# Ibsp (Integrin-binding sialoprotein) in Rattus norvegicus

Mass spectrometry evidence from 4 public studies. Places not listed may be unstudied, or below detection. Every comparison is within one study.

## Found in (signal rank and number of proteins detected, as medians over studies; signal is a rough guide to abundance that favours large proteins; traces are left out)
* periodontal ligament | #160 of 600 (1 study)
* cochlea | #980 of 2000 (1 study)
* trigeminal ganglion | #2600 of 4800 (1 study)

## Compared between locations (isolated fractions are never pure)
* femoral bone tissue of rats; defect callus with scaffold vs contralateral bone, non-diabetic rats, 21 days: 2.2-fold lower (n=4)